PE 18:0_22:5

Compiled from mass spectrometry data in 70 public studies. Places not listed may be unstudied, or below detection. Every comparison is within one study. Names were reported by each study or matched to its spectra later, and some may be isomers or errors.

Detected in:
* liver (Mus musculus)	7 studies
* blood plasma (Homo sapiens)	6 studies
* heart (Mus musculus)	4 studies
* MDA-MB-231 cells (Homo sapiens)	3 studies
* blood plasma (Mus musculus)	3 studies
* left ventricle (Homo sapiens)	2 studies
* MIA PaCa-2 cells (Homo sapiens)	2 studies
* PANC-1 cells (Homo sapiens)	2 studies
* Hep3B cells (Homo sapiens)	2 studies
* brain (Mus musculus)	2 studies
* ear skin (Mus musculus)	2 studies
* white adipose tissue (Mus musculus)	2 studies
* bone marrow-derived macrophages (Mus musculus)	2 studies
* basal ganglia (Mus musculus)	2 studies
* cerebellum (Mus musculus)	2 studies
* cerebral cortex (Mus musculus)	2 studies
* hippocampus (Mus musculus)	2 studies
* hypothalamus (Mus musculus)	2 studies
* medulla (Mus musculus)	2 studies
* midbrain (Mus musculus)	2 studies
* olfactory bulb (Mus musculus)	2 studies
* pons (Mus musculus)	2 studies
* thalamus (Mus musculus)	2 studies
* right ventricle (Ovis aries)	2 studies
* 1771 cells (Canis lupus familiaris)	1 study
* 17CM98 cells (Canis lupus familiaris)	1 study
* Abram cells (Canis lupus familiaris)	1 study
* Angus cells (Canis lupus familiaris)	1 study
* Bliley cells (Canis lupus familiaris)	1 study
* C2 cells (Canis lupus familiaris)	1 study
* CML10C2 cells (Canis lupus familiaris)	1 study
* CML6M cells (Canis lupus familiaris)	1 study
* CMT12 cells (Canis lupus familiaris)	1 study
* CMT27 cells (Canis lupus familiaris)	1 study
* CTAC cells (Canis lupus familiaris)	1 study
* Cindy-HSA cells (Canis lupus familiaris)	1 study
* D17 cells (Canis lupus familiaris)	1 study
* DH82 cells (Canis lupus familiaris)	1 study
* Den-HSA cells (Canis lupus familiaris)	1 study
* Gracie cells (Canis lupus familiaris)	1 study
* HMPOS cells (Canis lupus familiaris)	1 study
* Jones cells (Canis lupus familiaris)	1 study
* Kinsey cells (Canis lupus familiaris)	1 study
* McKinley cells (Canis lupus familiaris)	1 study
* Moresco cells (Canis lupus familiaris)	1 study
* Nike cells (Canis lupus familiaris)	1 study
* OS24 cells (Canis lupus familiaris)	1 study
* OSA8 cells (Canis lupus familiaris)	1 study
* PARKS cells (Canis lupus familiaris)	1 study
* SB cells (Canis lupus familiaris)	1 study
* STSA-1 cells (Canis lupus familiaris)	1 study
* Tyler1 cells (Canis lupus familiaris)	1 study
* Tyler2 cells (Canis lupus familiaris)	1 study
* Yamane cells (Canis lupus familiaris)	1 study
* skeletal muscle (Danio rerio)	1 study
* whole body (Haemonchus contortus)	1 study
* HEK293 cells (Homo sapiens)	1 study
* K562 cells (Homo sapiens)	1 study
* iPSC-derived cardiomyocytes (Homo sapiens)	1 study
* tongue (Homo sapiens)	1 study
* dedifferentiated liposarcoma cells (Homo sapiens)	1 study
* A375 cells (Homo sapiens)	1 study
* HCT116 spheroids (Homo sapiens)	1 study
* HT-29 spheroids (Homo sapiens)	1 study
* aortic valve (Homo sapiens)	1 study
* U2OS cells (Homo sapiens)	1 study
* MCF-7 cells (Homo sapiens)	1 study
* T-47D cells (Homo sapiens)	1 study
* subcutaneous adipocytes (Homo sapiens)	1 study
* A549 cells (Homo sapiens)	1 study
* blood (Homo sapiens)	1 study
* RCC4 cells (Homo sapiens)	1 study
* dorsolateral prefrontal cortex (Homo sapiens)	1 study
* HT-1080 cells (Homo sapiens)	1 study
* brain (Mesocricetus auratus)	1 study
* C2C12 cells (Mus musculus)	1 study
* adrenal gland (Mus musculus)	1 study
* brown adipose tissue (Mus musculus)	1 study
* eye (Mus musculus)	1 study
* kidney (Mus musculus)	1 study
* skeletal muscle (Mus musculus)	1 study
* small intestine (Mus musculus)	1 study
* testis (Mus musculus)	1 study
* retina (Mus musculus)	1 study
* embryonic fibroblasts (Mus musculus)	1 study
* lung (Mus musculus)	1 study
* lung (Mus musculus with Mycobacterium tuberculosis)	1 study
* inguinal adipose tissue (Mus musculus)	1 study
* perigonadal adipose tissue (Mus musculus)	1 study
* KPC cells (Mus musculus)	1 study
* tumor allograft (Mus musculus)	1 study
* bone marrow myeloid cells (Mus musculus)	1 study
* heart ventricle (Mus musculus)	1 study
* liver tumor (Mus musculus)	1 study
* CD8+ T cells (Mus musculus)	1 study
* spleen (Myotis lucifugus)	1 study
* spleen (Myotis lucifugus with Pseudogymnoascus destructans)	1 study
* white adipose tissue (Myotis lucifugus)	1 study
* gastrocnemius muscle (Rattus norvegicus)	1 study
* heart (Rattus norvegicus)	1 study
* kidney (Rattus norvegicus)	1 study
* lung (Rattus norvegicus)	1 study
* liver (Rattus norvegicus)	1 study
* brown adipose tissue (Rattus norvegicus)	1 study
* white adipose tissue (Rattus norvegicus)	1 study

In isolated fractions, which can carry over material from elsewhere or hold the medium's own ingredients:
* skeletal muscle, mitochondria (Homo sapiens)	1 study
* endothelial cells, extracellular vesicles (Mus musculus)	1 study
* heart, mitochondria (Mus musculus)	1 study
* skeletal muscle, mitochondria (Mus musculus)	1 study
* kidney cortex, mitochondria (Rattus norvegicus)	1 study

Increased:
* TLR3 ligand (24 h) vs untreated, in bone marrow-derived macrophages differentiated in culture from C57BL/6J mice: 2x (n=4)
* TLR4 ligand (24 h) vs untreated, in bone marrow-derived macrophages differentiated in culture from C57BL/6J mice: 2.1x (n=4)
* TLR7 ligand (24 h) vs untreated, in bone marrow-derived macrophages differentiated in culture from C57BL/6J mice: 1.9x (n=4)
* TLR9 ligand (24 h) vs untreated, in bone marrow-derived macrophages differentiated in culture from C57BL/6J mice: 2.1x (n=4); this study has 4 more such comparisons
* TLR3 ligand (48 h) vs untreated, in bone marrow-derived macrophages from C57BL/6J mice: 2.6x (n=4)
* TLR4 ligand (48 h) vs untreated, in bone marrow-derived macrophages from C57BL/6J mice: 2.9x (n=4)
* TLR7 ligand (48 h) vs untreated, in bone marrow-derived macrophages from C57BL/6J mice: 1.8x (n=4)
* TLR4 ligand (48 h) vs untreated, in MyD88 knockout, in bone marrow-derived macrophages from C57BL/6J mice: 2.1x (n=4)
* LPS plus IFNγ vs untreated, in bone marrow-derived macrophages from mice: 1.7x (n=4)
* Fads2 knockout vs wild type, in brown adipose tissue of 8-10 week old male C57BL/6J mice: 1.8x (n=3)
* phosphoethanolamine (1 day) vs control medium, in activated OT-I CD8+ T cells from mice expanded in culture: 2.5x (n=5)
* phosphoethanolamine (3 days) vs control medium, in activated OT-I CD8+ T cells from mice expanded in culture: 2.2x (n=5)
* phosphoethanolamine (5 days) vs control medium, in activated OT-I CD8+ T cells from mice expanded in culture: 1.9x (n=5)
* Fads2 knockout vs wild type, in ear skin of 8-10 week old male C57BL/6J mice: 2x (n=3)
* Spade vs wild type at 10 weeks, in ear skin of mice at 10 weeks of age: 1.7x (n=3)
* Fads2 knockout vs wild type, in eye of 8-10 week old male C57BL/6J mice: 1.7x (n=3)
* outer layer of 3D spheroid vs 2D monolayer, in human HCT 116 colon carcinoma cells: 1.7x (n=4)
* Fads2 knockout vs wild type, in kidney of 8-10 week old male C57BL/6J mice: 1.9x (n=3)
* giredestrant (7 days) vs DMSO, in human MCF-7 breast cancer cells: 1.9x (n=4)
* giredestrant (14 days) vs DMSO, in human MCF-7 breast cancer cells: 1.7x (n=4)
* giredestrant (1 nM, 7 days) vs DMSO, in human MCF-7 breast cancer cells: 1.6x (n=4)
* giredestrant plus palbociclib (7 days) vs DMSO, in human MCF-7 breast cancer cells: 1.9x (n=4)
* Fads2 knockout vs wild type, in skeletal muscle of 8-10 week old male C57BL/6J mice: 2x (n=3)

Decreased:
* swim training (4 weeks) vs non-swimming, in blood plasma of adult male FVB/N mice: 1.6x (n=6)
* alkylglycerol diet vs standard chow, in non-transgenic mice, in blood plasma of 26-week-old female mice: 1.6x (n=11)
* Fads2 knockout vs wild type, in brain of 8-10 week old male C57BL/6J mice: 3.1x (n=3)
* 16 weeks vs 3 weeks old, in cerebellum of male and female C57BL/6NCrl mice: 2.2x (n=16)
* 16 weeks vs 3 weeks old, in cerebral cortex of male and female C57BL/6NCrl mice: 1.7x (n=16)
* Fads2 knockout vs wild type, in testis of 8-10 week old male C57BL/6J mice: 7.1x (n=3)

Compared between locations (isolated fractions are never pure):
* cerebellum vs cerebral cortex, both 16 weeks old, in Mus musculus: 3x lower (n=16)
* cerebellum vs cerebral cortex, in brain regions of 92-week-old wild-type C57BL/6N mice: 1.8x lower (n=16)